Bos taurus CORO1C (Coronin) [A2VDN8]

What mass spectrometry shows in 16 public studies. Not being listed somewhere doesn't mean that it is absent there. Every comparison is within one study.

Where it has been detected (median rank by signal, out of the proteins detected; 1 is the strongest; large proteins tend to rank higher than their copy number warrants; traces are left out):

myoblasts — #490 of 4800 (1 study)
submandibular gland — #520 of 3100 (1 study)
granulosa cells — #610 of 4100 (1 study)
MDBK cells — #540 of 3100 (1 study)
MDBK cells (Bos taurus with Caprine alphaherpesvirus 1) — #570 of 3100 (1 study)
rumen epithelium — #620 of 3000 (1 study)
endometrial epithelial cells — #470 of 1700 (1 study)
arcuate nucleus — #950 of 4300 (1 study)
corpus luteum — #650 of 1700 (1 study)
kidney — #1200 of 5200 (1 study)
cerebral cortex — #590 of 1200 (1 study)
blastocyst — #900 of 2200 (2 studies, 690 to 1100)
milk somatic cells — #1000 of 1500 (1 study)
anterior pituitary — #1900 of 3800 (1 study)
testis — #2200 of 4400 (1 study)

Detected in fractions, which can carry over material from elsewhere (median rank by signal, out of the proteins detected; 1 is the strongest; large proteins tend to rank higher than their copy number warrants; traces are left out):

ovarian medulla, decellularized extracellular matrix — #530 of 2200 (1 study)
oviduct, decellularized extracellular matrix — #710 of 2500 (1 study)

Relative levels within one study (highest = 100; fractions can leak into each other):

ovarian medulla decellularized extracellular matrix 100, oviduct decellularized extracellular matrix 64, ovarian cortex decellularized extracellular matrix 40, endometrium decellularized extracellular matrix 38

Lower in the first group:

estrous cycle day 8-12 vs day 5-7, in corpus luteum of German Fleckvieh dairy cows: 2.4-fold (n=8)

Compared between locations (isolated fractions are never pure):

endometrium vs oviduct, in Bos taurus decellularized extracellular matrix: 1.5-fold lower (n=10)
ovarian cortex vs ovarian medulla, in Bos taurus decellularized extracellular matrix: 2.5-fold lower (n=10)